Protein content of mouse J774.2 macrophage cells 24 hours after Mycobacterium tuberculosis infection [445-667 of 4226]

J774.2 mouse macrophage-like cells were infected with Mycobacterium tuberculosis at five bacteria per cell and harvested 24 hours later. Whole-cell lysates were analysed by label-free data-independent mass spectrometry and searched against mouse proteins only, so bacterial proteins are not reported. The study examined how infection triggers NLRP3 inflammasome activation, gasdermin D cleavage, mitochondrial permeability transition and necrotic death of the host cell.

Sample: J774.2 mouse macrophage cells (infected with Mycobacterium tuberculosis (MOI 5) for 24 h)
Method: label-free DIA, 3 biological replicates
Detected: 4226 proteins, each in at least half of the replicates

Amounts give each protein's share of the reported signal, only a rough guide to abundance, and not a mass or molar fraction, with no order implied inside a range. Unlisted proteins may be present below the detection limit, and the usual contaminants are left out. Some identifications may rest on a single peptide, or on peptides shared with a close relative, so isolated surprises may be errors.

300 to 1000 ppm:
Aacs Acetoacetyl-CoA synthetase
Abhd12 Lysophosphatidylserine lipase ABHD12
Acaa1a 3-ketoacyl-CoA thiolase A, peroxisomal
Acat2 Acetyl-CoA acetyltransferase, cytosolic
Acot7 Cytosolic acyl coenzyme A thioester hydrolase
Acp1 Low molecular weight phosphotyrosine protein phosphatase
Acsl4 Long-chain-fatty-acid--CoA ligase 4
Ahsa1 Activator of 90 kDa heat shock protein ATPase homolog 1
Aldh2 Aldehyde dehydrogenase, mitochondrial
Anp32b Acidic leucine-rich nuclear phosphoprotein 32 family member B
Anp32e Acidic leucine-rich nuclear phosphoprotein 32 family member E
Apex1 DNA repair nuclease/redox regulator APEX1
Api5 Apoptosis inhibitor 5
Asph Aspartyl/asparaginyl beta-hydroxylase
Ass1 Argininosuccinate synthase
Atp1b3 Sodium/potassium-transporting ATPase subunit beta-3
Atp2a2 Sarcoplasmic/endoplasmic reticulum calcium ATPase 2
Atp6v1a V-type proton ATPase catalytic subunit A
B2m Beta-2-microglobulin
Blmh Bleomycin hydrolase
Blvra Biliverdin reductase A
Bzw1 eIF5-mimic protein 2
Ca2 Carbonic anhydrase 2
Cacybp Calcyclin-binding protein
Calu Calumenin
Cd14 Monocyte differentiation antigen CD14
Cd9 CD9 antigen
Cdc37 Hsp90 co-chaperone Cdc37
Cmpk1 UMP-CMP kinase
Copb2 Coatomer subunit beta'
Coro1c Coronin-1C
Cox5a Cytochrome c oxidase subunit 5A, mitochondrial
Cox6c Cytochrome c oxidase subunit 6C
Cth Cystathionine gamma-lyase
Ctsz Cathepsin Z
Cyb5a Cytochrome b5
Cyb5r3 NADH-cytochrome b5 reductase 3
Cycs Cytochrome c, somatic
Cyrib CYFIP-related Rac1 interactor B
Dab2 Disabled homolog 2
Dars1 Aspartate--tRNA ligase, cytoplasmic
Ddx21 Nucleolar RNA helicase 2
Dnaja2 DnaJ homolog subfamily A member 2
Ehd1 EH domain-containing protein 1
Eif1b Eukaryotic translation initiation factor 1b
Eif3g Eukaryotic translation initiation factor 3 subunit G
Eif3l Eukaryotic translation initiation factor 3 subunit L
Eif3m Eukaryotic translation initiation factor 3 subunit M
Eif4g1 Eukaryotic translation initiation factor 4 gamma 1
Eif6 Eukaryotic translation initiation factor 6
Elob Elongin-B
Eprs1 Bifunctional glutamate/proline--tRNA ligase
Etfb Electron transfer flavoprotein subunit beta
Ewsr1 RNA-binding protein EWS
Fbl rRNA 2'-O-methyltransferase fibrillarin
Fkbp1a Peptidyl-prolyl cis-trans isomerase FKBP1A
Fmnl1 Formin-like protein 1
Glrx Glutaredoxin-1
Glrx3 Glutaredoxin-3
Glud1 Glutamate dehydrogenase 1, mitochondrial
Gramd4 GRAM domain-containing protein 4
Grn Progranulin
Hdgf Hepatoma-derived growth factor
Hnrnpc Heterogeneous nuclear ribonucleoproteins C1/C2
Hnrnpf Heterogeneous nuclear ribonucleoprotein F
Hnrnph1 Heterogeneous nuclear ribonucleoprotein H
Hnrnpul2 Heterogeneous nuclear ribonucleoprotein U-like protein 2
Idh3a Isocitrate dehydrogenase [NAD] subunit alpha, mitochondrial
Ipo5 Importin-5
Isg15 Ubiquitin-like protein ISG15
Itgam Integrin alpha-M
Itgb2 Integrin beta-2
Jpt2 Jupiter microtubule associated homolog 2
Khdrbs1 KH domain-containing, RNA-binding, signal transduction-associated protein 1
Lars1 Leucine--tRNA ligase, cytoplasmic
Lbr Delta(14)-sterol reductase LBR
Ly6e Lymphocyte antigen 6E
M6pr Cation-dependent mannose-6-phosphate receptor
Mbnl1 Muscleblind-like protein 1
Mcm2 DNA replication licensing factor MCM2
Mcm5 DNA replication licensing factor MCM5
Mtap S-methyl-5'-thioadenosine phosphorylase
Naa15 N-alpha-acetyltransferase 15, NatA auxiliary subunit
Naa50 N-alpha-acetyltransferase 50
Ncf4 Neutrophil cytosol factor 4
Ndufab1 Acyl carrier protein, mitochondrial
Nmt1 Glycylpeptide N-tetradecanoyltransferase 1
Oas1a 2'-5'-oligoadenylate synthase 1A
Ola1 Obg-like ATPase 1
Ostf1 Osteoclast-stimulating factor 1
Paics Bifunctional phosphoribosylaminoimidazole carboxylase/phosphoribosylaminoimidazole succinocarboxamide synthetase
Pck2 Phosphoenolpyruvate carboxykinase [GTP], mitochondrial
Pdcd6ip Programmed cell death 6-interacting protein
Pdia4 Protein disulfide-isomerase A4
Pfdn6 Prefoldin subunit 6
Pfkl ATP-dependent 6-phosphofructokinase, liver type
Plec Plectin
Plek Pleckstrin
Pnp Purine nucleoside phosphorylase
Ppid Peptidyl-prolyl cis-trans isomerase D
Ppp1ca Serine/threonine-protein phosphatase PP1-alpha catalytic subunit
Prdx5 Peroxiredoxin-5, mitochondrial
Prkar1a cAMP-dependent protein kinase type I-alpha regulatory subunit
Prkcsh Glucosidase 2 subunit beta
Prpf19 Pre-mRNA-processing factor 19
Psma5 Proteasome subunit alpha type-5
Psmb1 Proteasome subunit beta type-1
Psmb2 Proteasome subunit beta type-2
Psmb6 Proteasome subunit beta type-6
Psmb8 Proteasome subunit beta type-8
Psmc1 26S proteasome regulatory subunit 4
Psmc5 26S proteasome regulatory subunit 8
Psmd14 26S proteasome non-ATPase regulatory subunit 14
Psmd4 26S proteasome non-ATPase regulatory subunit 4
Psmd8 26S proteasome non-ATPase regulatory subunit 8
Ptprc Receptor-type tyrosine-protein phosphatase C
Rab5c Ras-related protein Rab-5C
Rbbp7 Histone-binding protein RBBP7
Rbpj Recombining binding protein suppressor of hairless
Rhoc Rho-related GTP-binding protein RhoC
Rnpep Aminopeptidase B
Rtn4 Reticulon-4
Ruvbl2 RuvB-like 2
Scly Selenocysteine lyase
Sdha Succinate dehydrogenase [ubiquinone] flavoprotein subunit, mitochondrial
Serbp1 SERPINE1 mRNA-binding protein 1
Serpinb6 Serpin B6
Skap2 Src kinase-associated phosphoprotein 2
Slc25a4 ADP/ATP translocase 1
Snrpd3 Small nuclear ribonucleoprotein Sm D3
Spr Sepiapterin reductase
Srp14 Signal recognition particle 14 kDa protein
Srsf7 Serine/arginine-rich splicing factor 7
Stap1 Signal-transducing adaptor protein 1
Sumo3 Small ubiquitin-related modifier 3
Swap70 Switch-associated protein 70
Tardbp TAR DNA-binding protein 43
Tars1 Threonine--tRNA ligase 1, cytoplasmic
Tcof1 Treacle protein
Tecr Very-long-chain enoyl-CoA reductase
Tmed9 Transmembrane emp24 domain-containing protein 9
Tpp2 Tripeptidyl-peptidase 2
Trim28 Transcription intermediary factor 1-beta
Twf1 Twinfilin-1
Txndc17 Thioredoxin domain-containing protein 17
Txnrd1 Thioredoxin reductase 1, cytoplasmic
Uba1 Ubiquitin-like modifier-activating enzyme 1
Uqcrc1 Cytochrome b-c1 complex subunit 1, mitochondrial
Usp5 Ubiquitin carboxyl-terminal hydrolase 5
Vapa Vesicle-associated membrane protein-associated protein A
Vasp Vasodilator-stimulated phosphoprotein
Vdac1 Non-selective voltage-gated ion channel VDAC1
Vdac3 Non-selective voltage-gated ion channel VDAC3
Yars1 Tyrosine--tRNA ligase, cytoplasmic
Zgrf1 5'-3' DNA helicase ZGRF1

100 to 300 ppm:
Adh5 Alcohol dehydrogenase class-3
Aldh18a1 Delta-1-pyrroline-5-carboxylate synthase
Aldh9a1 4-trimethylaminobutyraldehyde dehydrogenase
Alyref THO complex subunit 4
Arcn1 Coatomer subunit delta
Arrb2 Beta-arrestin-2
Atp5pf ATP synthase peripheral stalk subunit F6, mitochondrial
Banf1 Barrier-to-autointegration factor
Cand1 Cullin-associated NEDD8-dissociated protein 1
Copz1 Coatomer subunit zeta-1
Eif1ax Eukaryotic translation initiation factor 1A, X-chromosomal
Eif3b Eukaryotic translation initiation factor 3 subunit B
Far1 Fatty acyl-CoA reductase 1
Fh Fumarate hydratase, mitochondrial
Fkbp2 Peptidyl-prolyl cis-trans isomerase FKBP2
H1-0 Histone H1.0
H1-2 Histone H1.2
Hectd3 E3 ubiquitin-protein ligase HECTD3
Hk2 Hexokinase-2
Hm13 Signal peptide peptidase
Hnrnpdl Heterogeneous nuclear ribonucleoprotein D-like
Ide Insulin-degrading enzyme
Idh1 Isocitrate dehydrogenase [NADP] cytoplasmic
Itgb1 Integrin beta-1
Kpnb1 Importin subunit beta-1
Lgals3bp Galectin-3-binding protein
Lig1 DNA ligase 1
Lpxn Leupaxin
Map2k1 Dual specificity mitogen-activated protein kinase kinase 1
Mapre1 Microtubule-associated protein RP/EB family member 1
Mat2a S-adenosylmethionine synthase isoform type-2
Mthfd1 C-1-tetrahydrofolate synthase, cytoplasmic
Nudt5 ADP-sugar pyrophosphatase
Pak2 Serine/threonine-protein kinase PAK 2
Pfdn1 Prefoldin subunit 1
Pfdn2 Prefoldin subunit 2
Pfkp ATP-dependent 6-phosphofructokinase, platelet type
Prep Prolyl endopeptidase
Psmc6 26S proteasome regulatory subunit 10B
Psmd11 26S proteasome non-ATPase regulatory subunit 11
Psmd12 26S proteasome non-ATPase regulatory subunit 12
Psmd13 26S proteasome non-ATPase regulatory subunit 13
Psmd5 26S proteasome non-ATPase regulatory subunit 5
Puf60 Poly(U)-binding-splicing factor PUF60
Qars1 Glutamine--tRNA ligase
Rab14 Ras-related protein Rab-14
Rnf213 E3 ubiquitin-protein ligase RNF213
Rrp12 RRP12-like protein
Sae1 SUMO-activating enzyme subunit 1
Sf3b3 Splicing factor 3B subunit 3
Slc1a5 Neutral amino acid transporter B(0)
Snrpb/Snrpn Small nuclear ribonucleoprotein-associated protein B
Snrpg Small nuclear ribonucleoprotein G
Snx3 Sorting nexin-3
Srm Spermidine synthase
Srpra Signal recognition particle receptor subunit alpha
Ssr4 Translocon-associated protein subunit delta
Sub1 Activated RNA polymerase II transcriptional coactivator p15
Tapbp Tapasin
Tbca Tubulin-specific chaperone A
Tmed10 Transmembrane emp24 domain-containing protein 10
Tmpo Lamina-associated polypeptide 2, isoforms alpha/zeta
Txndc5 Thioredoxin domain-containing protein 5
Uggt1 UDP-glucose:glycoprotein glucosyltransferase 1
Vat1 Synaptic vesicle membrane protein VAT-1 homolog
Vav1 Proto-oncogene vav
Vps4b Vacuolar protein sorting-associated protein 4B
Xpo1 Exportin-1